# Uncharacterized protein C328.01c (SPAC328.01c) in Schizosaccharomyces pombe

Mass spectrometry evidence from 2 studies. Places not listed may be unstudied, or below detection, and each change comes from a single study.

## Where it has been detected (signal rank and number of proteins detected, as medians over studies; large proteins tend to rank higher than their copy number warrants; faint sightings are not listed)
cultured cells	#1700 of 3000 (2 studies, 1300 to 2100)

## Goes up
thiamine (4 h, slp1 repression) vs 0 h, in fission yeast p41-nmt1:slp1 cells grown in EMM: 2x (n=4)
thiamine (5 h, slp1 repression) vs 0 h, in fission yeast p41-nmt1:slp1 cells grown in EMM: 1.9x (n=4)
thiamine (6 h, slp1 repression) vs 0 h, in fission yeast p41-nmt1:slp1 cells grown in EMM: 2.1x (n=4)